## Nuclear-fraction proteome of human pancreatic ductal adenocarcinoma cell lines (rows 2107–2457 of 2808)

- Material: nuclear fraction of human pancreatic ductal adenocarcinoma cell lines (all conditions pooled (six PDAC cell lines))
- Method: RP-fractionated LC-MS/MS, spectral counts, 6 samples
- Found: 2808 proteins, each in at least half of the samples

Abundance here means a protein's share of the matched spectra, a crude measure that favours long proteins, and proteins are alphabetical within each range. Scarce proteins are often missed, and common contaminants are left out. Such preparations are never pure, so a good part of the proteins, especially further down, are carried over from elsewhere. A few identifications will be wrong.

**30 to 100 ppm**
- ABHD10, Palmitoyl-protein thioesterase ABHD10, mitochondrial [annotated in: mitochondrion]
- ALDOC, Fructose-bisphosphate aldolase C
- ANKRD22, Ankyrin repeat domain-containing protein 22
- ANXA13, Annexin A13 [annotated in: apical cell membrane and cell membrane]
- ARPC5L, Actin-related protein 2/3 complex subunit 5-like protein [annotated in: cytoplasm and cytoskeleton]
- ARRB1, Beta-arrestin-1 [annotated in: cytoplasm and nucleus]
- ATF7IP, Activating transcription factor 7-interacting protein 1 [annotated in: nucleus]
- ATP6V0A2, V-type proton ATPase 116 kDa subunit a 2 [annotated in: cell membrane and endosome membrane]
- ATP6V0C, V-type proton ATPase 16 kDa proteolipid subunit c [annotated in: cytoplasmic vesicle and clathrin-coated vesicle membrane]
- BAIAP2, BAR/IMD domain-containing adapter protein 2 [annotated in: cytoplasm and membrane]
- BCKDK, Branched-chain alpha-ketoacid dehydrogenase kinase [annotated in: mitochondrion]
- BCL7C, B-cell CLL/lymphoma 7 protein family member C
- BPNT2, Golgi-resident adenosine 3',5'-bisphosphate 3'-phosphatase [annotated in: Golgi]
- CAPZA2, F-actin-capping protein subunit alpha-2
- CCDC127, Coiled-coil domain-containing protein 127
- CDK9, Cyclin-dependent kinase 9 [annotated in: nucleus and cytoplasm]
- CHCHD6, MICOS complex subunit MIC25 [annotated in: mitochondrion]
- CLASP1, CLIP-associating protein 1 [annotated in: cytoplasm and cytoskeleton]
- CLDN1, Claudin-1 [annotated in: cell junction and tight junction]
- COLGALT1, Procollagen galactosyltransferase 1 [annotated in: endoplasmic reticulum]
- CSTB, Cystatin-B [annotated in: cytoplasm and nucleus]
- CUX1, Protein CASP [annotated in: Golgi]
- DBNL, Drebrin-like protein [annotated in: cytoplasm and cytoskeleton]
- DCUN1D1, DCN1-like protein 1 [annotated in: nucleus and cytoplasm]
- DDX27, Probable ATP-dependent RNA helicase DDX27 [annotated in: nucleus and nucleolus]
- DIMT1, Dimethyladenosine transferase [annotated in: nucleus and nucleoplasm]
- DNAJC10, DnaJ homolog subfamily C member 10 [annotated in: endoplasmic reticulum]
- DUT, Deoxyuridine 5'-triphosphate nucleotidohydrolase, mitochondrial [annotated in: nucleus and mitochondrion]
- DYNC1LI1, Cytoplasmic dynein 1 light intermediate chain 1 [annotated in: cytoplasm and chromosome]
- EIF2A, Eukaryotic translation initiation factor 2A
- EMC4, ER membrane protein complex subunit 4 [annotated in: endoplasmic reticulum]
- ESRP2, Epithelial splicing regulatory protein 2 [annotated in: nucleus]
- ETFDH, Electron transfer flavoprotein-ubiquinone oxidoreductase, mitochondrial [annotated in: mitochondrion]
- EXOSC2, Exosome complex component RRP4 [annotated in: cytoplasm and nucleus]
- EXOSC8, Exosome complex component RRP43 [annotated in: cytoplasm and nucleus]
- FAHD1, Oxaloacetate tautomerase FAHD1, mitochondrial [annotated in: mitochondrion and cytoplasm]
- FAM83H, Protein FAM83H [annotated in: cytoplasm and cytoskeleton]
- FASTKD2, FAST kinase domain-containing protein 2, mitochondrial [annotated in: mitochondrion]
- GOSR1, Golgi SNAP receptor complex member 1 [annotated in: Golgi]
- GPAA1, GPI-anchor transamidase component GPAA1 [annotated in: endoplasmic reticulum]
- GPR89A, Golgi pH regulator A [annotated in: Golgi]
- GSDMD, Gasdermin-D [annotated in: cytoplasm and cytosol]
- HSD17B7, 3-keto-steroid reductase/17-beta-hydroxysteroid dehydrogenase 7 [annotated in: endoplasmic reticulum]
- HSP90AB4P, Putative heat shock protein HSP 90-beta 4 [annotated in: cytoplasm]
- HTATSF1, 17S U2 SnRNP complex component HTATSF1 [annotated in: nucleus and chromosome]
- INTS8, Isoform of Q75QN2, Integrator complex subunit 8
- KAT7, Histone acetyltransferase KAT7 [annotated in: nucleus and chromosome]
- LIPA, Lysosomal acid lipase/cholesteryl ester hydrolase [annotated in: lysosome]
- LNPK, Endoplasmic reticulum junction formation protein lunapark [annotated in: endoplasmic reticulum]
- LRPAP1, Alpha-2-macroglobulin receptor-associated protein [annotated in: rough endoplasmic reticulum lumen and endoplasmic reticulum]
- LRWD1, Leucine-rich repeat and WD repeat-containing protein 1 [annotated in: nucleus and chromosome]
- LYN, Tyrosine-protein kinase Lyn [annotated in: cell membrane and nucleus]
- MACROD1, ADP-ribose glycohydrolase MACROD1 [annotated in: nucleus]
- MAGT1, Dolichyl-diphosphooligosaccharide--protein glycosyltransferase subunit MAGT1 [annotated in: cell membrane and endoplasmic reticulum]
- MAP1S, Microtubule-associated protein 1S [annotated in: nucleus and cytoplasm]
- MCC, Colorectal mutant cancer protein [annotated in: cell membrane and cell projection]
- MICU2, Calcium uptake protein 2, mitochondrial [annotated in: mitochondrion]
- MIF4GD, MIF4G domain-containing protein [annotated in: cytoplasm and nucleus]
- MMGT1, ER membrane protein complex subunit 5 [annotated in: endoplasmic reticulum and Golgi]
- MMP7, Matrilysin [annotated in: secreted and extracellular space]
- MPST, 3-mercaptopyruvate sulfurtransferase [annotated in: cytoplasm and mitochondrion]
- MRPL21, Large ribosomal subunit protein bL21m [annotated in: mitochondrion]
- MRPS17, Small ribosomal subunit protein uS17m [annotated in: mitochondrion]
- MTAP, S-methyl-5'-thioadenosine phosphorylase [annotated in: cytoplasm and nucleus]
- NDUFB8, NADH dehydrogenase [ubiquinone] 1 beta subcomplex subunit 8, mitochondrial [annotated in: mitochondrion]
- NDUFV3, NADH dehydrogenase [ubiquinone] flavoprotein 3, mitochondrial [annotated in: mitochondrion]
- NSFL1C, NSFL1 cofactor p47 [annotated in: nucleus and Golgi]
- ODR4, Protein odr-4 homolog [annotated in: membrane]
- OPA1, Dynamin-like GTPase OPA1, mitochondrial [annotated in: mitochondrion]
- PDCD6, Programmed cell death protein 6 [annotated in: endoplasmic reticulum and cytoplasmic vesicle]
- PEDS1, Plasmanylethanolamine desaturase 1 [annotated in: endoplasmic reticulum]
- PFKL, ATP-dependent 6-phosphofructokinase, liver type [annotated in: cytoplasm]
- PLSCR1, Phospholipid scramblase 1 [annotated in: cell membrane and nucleus]
- POLB, DNA polymerase beta [annotated in: nucleus and cytoplasm]
- POP1, Ribonucleases P/MRP protein subunit POP1 [annotated in: nucleus and nucleolus]
- POP4, Ribonuclease P protein subunit p29 [annotated in: nucleus and nucleolus]
- PPID, Peptidyl-prolyl cis-trans isomerase D [annotated in: cytoplasm and nucleus]
- PPP1R14B, Protein phosphatase 1 regulatory subunit 14B [annotated in: cytoplasm]
- PPP1R7, Protein phosphatase 1 regulatory subunit 7 [annotated in: nucleus]
- PRORP, Mitochondrial ribonuclease P catalytic subunit [annotated in: mitochondrion]
- PSEN1, Presenilin-1 [annotated in: endoplasmic reticulum and Golgi]
- PTPN11, Tyrosine-protein phosphatase non-receptor type 11 [annotated in: cytoplasm and nucleus]
- RAB8A, Ras-related protein Rab-8A [annotated in: cell membrane and Golgi]
- RAP1GDS1, Rap1 GTPase-GDP dissociation stimulator 1 [annotated in: cytoplasm and cytosol]
- RBM26, RNA-binding protein 26
- RBMXL2, RNA-binding motif protein, X-linked-like-2 [annotated in: nucleus]
- REEP3, Receptor expression-enhancing protein 3 [annotated in: endoplasmic reticulum]
- RGPD3, RanBP2-like and GRIP domain-containing protein 3
- RHOG, Rho-related GTP-binding protein RhoG [annotated in: cell membrane]
- RIOX1, Ribosomal oxygenase 1 [annotated in: nucleus and nucleolus]
- RIOX2, Ribosomal oxygenase 2 [annotated in: nucleus and nucleolus]
- RNASEH2B, Ribonuclease H2 subunit B [annotated in: nucleus]
- RNF40, E3 ubiquitin-protein ligase BRE1B [annotated in: nucleus]
- RPL19, Large ribosomal subunit protein eL19 [annotated in: cytoplasm]
- RPS25, Small ribosomal subunit protein eS25 [annotated in: cytoplasm]
- SAP30BP, SAP30-binding protein [annotated in: nucleus]
- SAR1A, Small COPII coat GTPase SAR1A [annotated in: endoplasmic reticulum and Golgi]
- SCAMP2, Secretory carrier-associated membrane protein 2 [annotated in: Golgi and recycling endosome membrane]
- SCFD2, Sec1 family domain-containing protein 2
- SETSIP, Protein SETSIP [annotated in: cytoplasm and nucleus]
- SIRT6, NAD-dependent protein deacylase sirtuin-6 [annotated in: nucleus and chromosome]
- SLC27A1, Long-chain fatty acid transport protein 1 [annotated in: cell membrane and endomembrane system]
- SLC27A2, Long-chain fatty acid transport protein 2 [annotated in: endoplasmic reticulum and peroxisome]
- SLC44A1, Choline transporter-like protein 1 [annotated in: cell membrane and mitochondrion]
- SNAP29, Synaptosomal-associated protein 29 [annotated in: cytoplasm and Golgi]
- SNW1, SNW domain-containing protein 1 [annotated in: nucleus]
- SNX3, Sorting nexin-3 [annotated in: early endosome and cytoplasmic vesicle]
- SOAT1, Sterol O-acyltransferase 1 [annotated in: endoplasmic reticulum]
- SQLE, Squalene monooxygenase [annotated in: microsome membrane and endoplasmic reticulum]
- SRP14, Signal recognition particle 14 kDa protein [annotated in: cytoplasm]
- SUPT5H, Transcription elongation factor SPT5 [annotated in: nucleus]
- TAMM41, Phosphatidate cytidylyltransferase, mitochondrial [annotated in: mitochondrion]
- TBCB, Tubulin-folding cofactor B [annotated in: cytoplasm and cytoskeleton]
- TERF2, Telomeric repeat-binding factor 2 [annotated in: nucleus and chromosome]
- TICAM2, TIR domain-containing adapter molecule 2 [annotated in: cytoplasm and Golgi]
- TJP2, Tight junction protein 2 [annotated in: cell junction and adherens junction]
- TK1, Thymidine kinase, cytosolic [annotated in: cytoplasm]
- TMEM41B, Transmembrane protein 41B [annotated in: endoplasmic reticulum and endomembrane system]
- TMUB1, Transmembrane and ubiquitin-like domain-containing protein 1 [annotated in: membrane and postsynaptic cell membrane]
- TREX1, Three-prime repair exonuclease 1 [annotated in: nucleus and cytoplasm]
- TTLL12, Tubulin--tyrosine ligase-like protein 12 [annotated in: cytoplasm and midbody]
- TXNDC12, Thioredoxin domain-containing protein 12 [annotated in: endoplasmic reticulum]
- UBFD1, Ubiquitin domain-containing protein UBFD1
- VAMP5, Vesicle-associated membrane protein 5 [annotated in: cell membrane and endomembrane system]
- VKORC1L1, Vitamin K epoxide reductase complex subunit 1-like protein 1 [annotated in: endoplasmic reticulum]
- VTA1, Vacuolar protein sorting-associated protein VTA1 homolog [annotated in: cytoplasm and endosome membrane]
- WDR46, Isoform of O15213, WD repeat-containing protein 46
- XPO7, Exportin-7 [annotated in: cytoplasm and nucleus]
- YBX3, Y-box-binding protein 3 [annotated in: cytoplasm and nucleus]
- YIF1A, Protein YIF1A [annotated in: endoplasmic reticulum and Golgi]
- ZC3H4, Zinc finger CCCH domain-containing protein 4 [annotated in: chromosome]
- ZC3HAV1, Zinc finger CCCH-type antiviral protein 1 [annotated in: cytoplasm and nucleus]
- ZMYND8, MYND-type zinc finger-containing chromatin reader ZMYND8 [annotated in: nucleus and chromosome]
- ZNF830, Zinc finger protein 830 [annotated in: nucleus and chromosome]
- ZYX, Zyxin [annotated in: cytoplasm and cytoskeleton]

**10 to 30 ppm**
- ABCC3, ATP-binding cassette sub-family C member 3 [annotated in: basolateral cell membrane and basal cell membrane]
- ABLIM1, Actin-binding LIM protein 1 [annotated in: cytoplasm and cytoskeleton]
- ACP1, Low molecular weight phosphotyrosine protein phosphatase [annotated in: cytoplasm]
- ADD1, Alpha-adducin [annotated in: cytoplasm and cytoskeleton]
- ADGRF1, Adhesion G-protein coupled receptor F1 [annotated in: cell membrane and secreted]
- ADK, Adenosine kinase [annotated in: nucleus and cytoplasm]
- ADSL, Adenylosuccinate lyase
- AKR1B1, Aldo-keto reductase family 1 member B1 [annotated in: cytoplasm]
- AKR1C2, Aldo-keto reductase family 1 member C2 [annotated in: cytoplasm and cytosol]
- ALDH3A1, Aldehyde dehydrogenase, dimeric NADP-preferring [annotated in: cytoplasm]
- ANAPC2, Anaphase-promoting complex subunit 2
- ARHGEF2, Rho guanine nucleotide exchange factor 2 [annotated in: cytoplasm and cytoskeleton]
- ARID1B, AT-rich interactive domain-containing protein 1B [annotated in: nucleus]
- ARL6IP1, ADP-ribosylation factor-like protein 6-interacting protein 1 [annotated in: endomembrane system and endoplasmic reticulum]
- ATRX, Transcriptional regulator ATRX [annotated in: nucleus and chromosome]
- BACC1, BPTF-associated chromatin complex component 1 [annotated in: nucleus]
- BAZ1A, Bromodomain adjacent to zinc finger domain protein 1A [annotated in: nucleus]
- C1D, Nuclear nucleic acid-binding protein C1D [annotated in: nucleus and cytoplasm]
- C8orf33, UPF0488 protein C8orf33
- CCDC134, Coiled-coil domain-containing protein 134 [annotated in: endoplasmic reticulum and secreted]
- CCDC71L, Coiled-coil domain-containing protein 71L
- CCNY, Cyclin-Y [annotated in: cell membrane and nucleus]
- CDKAL1, Threonylcarbamoyladenosine tRNA methylthiotransferase [annotated in: endoplasmic reticulum]
- CDKN2AIPNL, CDKN2AIP N-terminal-like protein
- CERS6, Ceramide synthase 6 [annotated in: endoplasmic reticulum]
- CHD1L, Chromodomain-helicase-DNA-binding protein 1-like [annotated in: nucleus and chromosome]
- CHTF8, Chromosome transmission fidelity protein 8 homolog [annotated in: nucleus]
- CLDN3, Claudin-3 [annotated in: cell junction and tight junction]
- CLN6, Ceroid-lipofuscinosis neuronal protein 6 [annotated in: endoplasmic reticulum]
- COASY, Bifunctional coenzyme A synthase [annotated in: cytoplasm and mitochondrion]
- COMMD2, COMM domain-containing protein 2 [annotated in: cytoplasm]
- COPS5, COP9 signalosome complex subunit 5 [annotated in: cytoplasm and cytosol]
- CRIP2, Cysteine-rich protein 2
- CRNKL1, Crooked neck-like protein 1 [annotated in: nucleus]
- CRYZ, Quinone oxidoreductase [annotated in: cytoplasm]
- CSNK1A1, Casein kinase I isoform alpha [annotated in: cytoplasm and cytoskeleton]
- CSPG4, Chondroitin sulfate proteoglycan 4 [annotated in: cell membrane and apical cell membrane]
- CYBA, Cytochrome b-245 light chain [annotated in: cell membrane]
- DAAM1, Disheveled-associated activator of morphogenesis 1 [annotated in: cytoplasm and cytoskeleton]
- DDAH2, Putative hydrolase DDAH2 [annotated in: cytoplasm and mitochondrion]
- DDX10, Probable ATP-dependent RNA helicase DDX10 [annotated in: cytoplasm and nucleus]
- DDX41, Probable ATP-dependent RNA helicase DDX41 [annotated in: nucleus and cytoplasm]
- DDX50, ATP-dependent RNA helicase DDX50 [annotated in: nucleus and nucleolus]
- DDX60L, Probable ATP-dependent RNA helicase DDX60-like
- DGAT1, Diacylglycerol O-acyltransferase 1 [annotated in: endoplasmic reticulum]
- DHRS2, Dehydrogenase/reductase SDR family member 2, mitochondrial [annotated in: mitochondrion and nucleus]
- DHRS7B, Dehydrogenase/reductase SDR family member 7B [annotated in: endoplasmic reticulum]
- DLG1, Disks large homolog 1 [annotated in: cell membrane and basolateral cell membrane]
- DMAP1, DNA methyltransferase 1-associated protein 1 [annotated in: nucleus and cytoplasm]
- DNAJC16, DnaJ homolog subfamily C member 16 [annotated in: endoplasmic reticulum]
- DNAJC2, DnaJ homolog subfamily C member 2 [annotated in: nucleus and cytoplasm]
- DNASE1L1, Deoxyribonuclease-1-like 1 [annotated in: endoplasmic reticulum]
- DNTTIP1, Deoxynucleotidyltransferase terminal-interacting protein 1 [annotated in: nucleus]
- DPYSL3, Dihydropyrimidinase-related protein 3 [annotated in: cytoplasm and cell projection]
- DSN1, Kinetochore-associated protein DSN1 homolog [annotated in: nucleus and chromosome]
- DST, Dystonin [annotated in: cytoplasm and cytoskeleton]
- DYNLRB1, Dynein light chain roadblock-type 1 [annotated in: cytoplasm and cytoskeleton]
- DYSF, Dysferlin [annotated in: cell membrane and sarcolemma]
- EFHD2, EF-hand domain-containing protein D2 [annotated in: membrane raft]
- EIF4G3, Eukaryotic translation initiation factor 4 gamma 3
- ELOA, Elongin-A [annotated in: nucleus]
- ELOB, Elongin-B [annotated in: nucleus]
- EMC7, Endoplasmic reticulum membrane protein complex subunit 7 [annotated in: endoplasmic reticulum]
- EN1, Homeobox protein engrailed-1 [annotated in: nucleus]
- ERAL1, GTPase Era, mitochondrial [annotated in: mitochondrion]
- ERGIC2, Endoplasmic reticulum-Golgi intermediate compartment protein 2 [annotated in: endoplasmic reticulum and Golgi]
- EXOC8, Exocyst complex component 8 [annotated in: cytoplasm and perinuclear region]
- EXOSC9, Exosome complex component RRP45 [annotated in: cytoplasm and nucleus]
- FABP5, Fatty acid-binding protein 5 [annotated in: cytoplasm and nucleus]
- FAR1, Fatty acyl-CoA reductase 1 [annotated in: peroxisome]
- FECH, Ferrochelatase, mitochondrial [annotated in: mitochondrion]
- FKBP8, Peptidyl-prolyl cis-trans isomerase FKBP8 [annotated in: mitochondrion]
- FLAD1, FAD synthase [annotated in: mitochondrion and cytoplasm]
- FLII, Protein flightless-1 homolog [annotated in: nucleus and cytoplasm]
- GATAD1, GATA zinc finger domain-containing protein 1 [annotated in: nucleus]
- GATAD2B, Transcriptional repressor p66-beta [annotated in: nucleus and chromosome]
- GATD3, Glutamine amidotransferase-like class 1 domain-containing protein 3, mitochondrial [annotated in: mitochondrion]
- GBF1, Golgi-specific brefeldin A-resistance guanine nucleotide exchange factor 1 [annotated in: Golgi and endoplasmic reticulum]
- GGT3P, Putative glutathione hydrolase 3 proenzyme [annotated in: membrane]
- GRB7, Growth factor receptor-bound protein 7 [annotated in: cytoplasm and cell junction]
- GRHPR, Glyoxylate reductase/hydroxypyruvate reductase
- GTF3C1, General transcription factor 3C polypeptide 1 [annotated in: nucleus]
- H4C7, Histone H4-like protein type G [annotated in: nucleus and chromosome]
- HLA-H, Putative HLA class I histocompatibility antigen, alpha chain H [annotated in: cell membrane]
- HNRNPUL1, Heterogeneous nuclear ribonucleoprotein U-like protein 1 [annotated in: nucleus]
- HRAS, GTPase HRas [annotated in: cell membrane and Golgi]
- IDH3B, Isocitrate dehydrogenase [NAD] subunit beta, mitochondrial [annotated in: mitochondrion]
- IFI27, Interferon alpha-inducible protein 27, mitochondrial [annotated in: mitochondrion and nucleus]
- IGF2R, Cation-independent mannose-6-phosphate receptor [annotated in: Golgi and endosome membrane]
- IMP4, U3 small nucleolar ribonucleoprotein protein IMP4 [annotated in: nucleus and nucleolus]
- INO80E, INO80 complex subunit E [annotated in: nucleus]
- IPO11, Importin-11 [annotated in: cytoplasm and nucleus]
- IRF2BPL, Probable E3 ubiquitin-protein ligase IRF2BPL [annotated in: nucleus]
- ITPRID2, Protein ITPRID2 [annotated in: cytoplasm]
- KDM3B, Lysine-specific demethylase 3B [annotated in: nucleus]
- LANCL2, LanC-like protein 2 [annotated in: nucleus and cytoplasm]
- LASP1, LIM and SH3 domain protein 1 [annotated in: cytoplasm and cell cortex]
- LPGAT1, Acyl-CoA:lysophosphatidylglycerol acyltransferase 1 [annotated in: endoplasmic reticulum]
- LRCH4, Leucine-rich repeat and calponin homology domain-containing protein 4 [annotated in: cell membrane]
- LYZ, Lysozyme C [annotated in: secreted]
- MAD2L1BP, MAD2L1-binding protein [annotated in: nucleus and cytoplasm]
- MALSU1, Mitochondrial assembly of ribosomal large subunit protein 1 [annotated in: mitochondrion]
- MAT2B, Methionine adenosyltransferase 2 subunit beta
- MFF, Mitochondrial fission factor [annotated in: mitochondrion and peroxisome]
- MFSD10, Major facilitator superfamily domain-containing protein 10 [annotated in: nucleus and cell membrane]
- MIA2, Melanoma inhibitory activity protein 2 [annotated in: endoplasmic reticulum]
- MICU1, Calcium uptake protein 1, mitochondrial [annotated in: mitochondrion]
- MIDEAS, Mitotic deacetylase-associated SANT domain protein [annotated in: nucleus]
- MIGA1, Mitoguardin 1 [annotated in: mitochondrion]
- MMS19, MMS19 nucleotide excision repair protein homolog [annotated in: nucleus and cytoplasm]
- MOB4, MOB-like protein phocein [annotated in: cytoplasm and perinuclear region]
- MRPL58, Large ribosomal subunit protein mL62 [annotated in: mitochondrion]
- MT-ND5, NADH-ubiquinone oxidoreductase chain 5 [annotated in: mitochondrion]
- MTERF3, Transcription termination factor 3, mitochondrial [annotated in: mitochondrion]
- MTX3, Metaxin-3 [annotated in: mitochondrion]
- MXRA7, Matrix-remodeling-associated protein 7 [annotated in: membrane]
- NDUFA3, NADH dehydrogenase [ubiquinone] 1 alpha subcomplex subunit 3 [annotated in: mitochondrion]
- NDUFAF3, NADH dehydrogenase [ubiquinone] 1 alpha subcomplex assembly factor 3 [annotated in: nucleus and mitochondrion]
- NDUFB7, NADH dehydrogenase [ubiquinone] 1 beta subcomplex subunit 7 [annotated in: mitochondrion]
- NHERF2, Na(+)/H(+) exchange regulatory cofactor NHE-RF2 [annotated in: endomembrane system and nucleus]
- NKRF, NF-kappa-B-repressing factor [annotated in: nucleus and nucleolus]
- NLRX1, NLR family member X1 [annotated in: mitochondrion]
- NSMCE4A, Non-structural maintenance of chromosomes element 4 homolog A [annotated in: nucleus and chromosome]
- NT5C3A, Cytosolic 5'-nucleotidase 3A [annotated in: cytoplasm and endoplasmic reticulum]
- NUDC, Nuclear migration protein nudC [annotated in: cytoplasm and cytoskeleton]
- NXN, Isoform of Q6DKJ4, Nucleoredoxin
- OARD1, ADP-ribose glycohydrolase OARD1 [annotated in: nucleus and nucleoplasm]
- OXSR1, Serine/threonine-protein kinase OSR1 [annotated in: cytoplasm]
- PAFAH1B3, Platelet-activating factor acetylhydrolase IB subunit alpha1 [annotated in: cytoplasm]
- PBX1, Pre-B-cell leukemia transcription factor 1 [annotated in: nucleus]
- PBX2, Pre-B-cell leukemia transcription factor 2 [annotated in: nucleus]
- PCBD2, Pterin-4-alpha-carbinolamine dehydratase 2
- PCMT1, Protein-L-isoaspartate(D-aspartate) O-methyltransferase [annotated in: cytoplasm and cytosol]
- PCYT2, Ethanolamine-phosphate cytidylyltransferase
- PDE12, 2',5'-phosphodiesterase 12 [annotated in: mitochondrion]
- PGM2, Phosphopentomutase [annotated in: cytoplasm and cytosol]
- PIGO, GPI ethanolamine phosphate transferase 3, catalytic subunit [annotated in: endoplasmic reticulum]
- PIP4P1, Type 1 phosphatidylinositol 4,5-bisphosphate 4-phosphatase [annotated in: late endosome membrane and lysosome]
- PLAA, Phospholipase A-2-activating protein [annotated in: nucleus and cytoplasm]
- PLPBP, Pyridoxal phosphate homeostasis protein
- PNKD, Probable thioesterase PNKD [annotated in: cell membrane and mitochondrion]
- POLR2F, DNA-directed RNA polymerases I, II, and III subunit RPABC2 [annotated in: nucleus and nucleolus]
- PPIL2, RING-type E3 ubiquitin-protein ligase PPIL2 [annotated in: nucleus]
- PSMG2, Proteasome assembly chaperone 2 [annotated in: nucleus]
- PTDSS2, Phosphatidylserine synthase 2 [annotated in: endoplasmic reticulum]
- PXN, Paxillin [annotated in: cytoplasm and cytoskeleton]
- QSOX1, Sulfhydryl oxidase 1 [annotated in: Golgi and secreted]
- RAB32, Ras-related protein Rab-32 [annotated in: mitochondrion and cytoplasmic vesicle]
- RAD21, Double-strand-break repair protein rad21 homolog [annotated in: nucleus and chromosome]
- RAI1, Retinoic acid-induced protein 1 [annotated in: cytoplasm and nucleus]
- RANBP3, Ran-binding protein 3 [annotated in: cytoplasm and nucleus]
- RAP2A, Ras-related protein Rap-2a [annotated in: midbody and cell projection]
- RAP2B, Ras-related protein Rap-2b [annotated in: recycling endosome membrane]
- RBM12, RNA-binding protein 12 [annotated in: nucleus]
- RBP1, Retinol-binding protein 1 [annotated in: cytoplasm and lipid droplet]
- RETREG3, Reticulophagy regulator 3 [annotated in: endoplasmic reticulum]
- RINT1, RAD50-interacting protein 1 [annotated in: cytoplasm and endoplasmic reticulum]
- RP2, Protein XRP2 [annotated in: cell membrane and cell projection]
- RPA1, Replication protein A 70 kDa DNA-binding subunit [annotated in: nucleus and pml body]
- RPL26, Large ribosomal subunit protein uL24 [annotated in: cytoplasm]
- RPP40, Ribonuclease P protein subunit p40 [annotated in: nucleus and nucleolus]
- RPS11, Small ribosomal subunit protein uS17 [annotated in: cytoplasm and nucleus]
- RRAGC, Ras-related GTP-binding protein C [annotated in: cytoplasm and nucleus]
- RRM1, Ribonucleoside-diphosphate reductase large subunit [annotated in: cytoplasm]
- SCP2, Sterol carrier protein 2 [annotated in: peroxisome and cytoplasm]
- SDF4, 45 kDa calcium-binding protein [annotated in: Golgi and cytoplasm]
- SELENOI, Ethanolaminephosphotransferase 1 [annotated in: endoplasmic reticulum]
- SERPINB9, Serpin B9 [annotated in: cytoplasm]
- SFT2D3, Vesicle transport protein SFT2C [annotated in: membrane]
- SH3BGRL2, SH3 domain-binding glutamic acid-rich-like protein 2 [annotated in: nucleus]
- SLC35B2, Adenosine 3'-phospho 5'-phosphosulfate transporter 1 [annotated in: Golgi]
- SLC35E1, Solute carrier family 35 member E1 [annotated in: membrane]
- SLC39A10, Zinc transporter ZIP10 [annotated in: cell membrane and apical cell membrane]
- SLC67A1, Solute carrier family 67 member A1 [annotated in: apical cell membrane]
- SMC2, Structural maintenance of chromosomes protein 2 [annotated in: nucleus and cytoplasm]
- SON, Protein SON [annotated in: nucleus]
- SP110, Sp110 nuclear body protein [annotated in: nucleus]
- SPIN1, Spindlin-1 [annotated in: nucleus and nucleolus]
- STAT2, Signal transducer and activator of transcription 2 [annotated in: cytoplasm and nucleus]
- STEAP4, Metalloreductase STEAP4 [annotated in: cell membrane and Golgi]
- STK24, Serine/threonine-protein kinase 24 [annotated in: cytoplasm and nucleus]
- STK26, Serine/threonine-protein kinase 26 [annotated in: cytoplasm and Golgi]
- STK39, STE20/SPS1-related proline-alanine-rich protein kinase [annotated in: cytoplasm and nucleus]
- SUCLG1, Succinate--CoA ligase [ADP/GDP-forming] subunit alpha, mitochondrial [annotated in: mitochondrion]
- SUPT7L, STAGA complex 65 subunit gamma [annotated in: nucleus]
- SYNE1, Nesprin-1 [annotated in: nucleus and cytoplasm]
- TACC1, Transforming acidic coiled-coil-containing protein 1 [annotated in: cytoplasm and nucleus]
- TADA2B, Transcriptional adapter 2-beta [annotated in: nucleus]
- TBL1XR1, F-box-like/WD repeat-containing protein TBL1XR1 [annotated in: nucleus]
- TFB1M, Dimethyladenosine transferase 1, mitochondrial [annotated in: mitochondrion]
- TFB2M, Dimethyladenosine transferase 2, mitochondrial [annotated in: mitochondrion]
- TMBIM1, Protein lifeguard 3 [annotated in: membrane and lysosome]
- TMBIM6, Bax inhibitor 1 [annotated in: endoplasmic reticulum]
- TMEM120A, Transmembrane protein 120A [annotated in: cell membrane and nucleus]
- TMEM38B, Trimeric intracellular cation channel type B [annotated in: endoplasmic reticulum]
- TMTC3, Protein O-mannosyl-transferase TMTC3 [annotated in: membrane and endoplasmic reticulum]
- TOM1, Target of Myb1 membrane trafficking protein [annotated in: cytoplasm and endosome membrane]
- TP53, Cellular tumor antigen p53 [annotated in: cytoplasm and nucleus]
- TRPV2, Transient receptor potential cation channel subfamily V member 2 [annotated in: cell membrane and cytoplasm]
- TSTD1, Thiosulfate:glutathione sulfurtransferase [annotated in: cytoplasm and perinuclear region]
- TWF2, Twinfilin-2 [annotated in: cytoplasm and cytoskeleton]
- TXNIP, Thioredoxin-interacting protein [annotated in: cytoplasm and nucleus]
- UBE3C, Ubiquitin-protein ligase E3C
- UBR5, E3 ubiquitin-protein ligase UBR5 [annotated in: nucleus and cytoplasm]
- UNC93B1, Protein unc-93 homolog B1 [annotated in: endoplasmic reticulum and endosome]
- UPF1, Regulator of nonsense transcripts 1 [annotated in: cytoplasm and p-body]
- UQCC2, Ubiquinol-cytochrome c reductase complex assembly factor 2 [annotated in: mitochondrion]
- VAMP7, Vesicle-associated membrane protein 7 [annotated in: cytoplasmic vesicle and secretory vesicle membrane]
- VCAN, Versican core protein [annotated in: secreted and extracellular space]
- VILL, Villin-like protein
- VMA12, Vacuolar ATPase assembly protein VMA12 [annotated in: cytoplasmic vesicle and copi-coated vesicle membrane]
- VPS28, Vacuolar protein sorting-associated protein 28 homolog [annotated in: cell membrane and late endosome membrane]
- VPS52, Vacuolar protein sorting-associated protein 52 homolog [annotated in: Golgi and endosome membrane]
- VRK2, Serine/threonine-protein kinase VRK2 [annotated in: cytoplasm and endoplasmic reticulum]
- WAC, WW domain-containing adapter protein with coiled-coil [annotated in: nucleus]
- WASL, Actin nucleation-promoting factor WASL [annotated in: cytoplasm and cytoskeleton]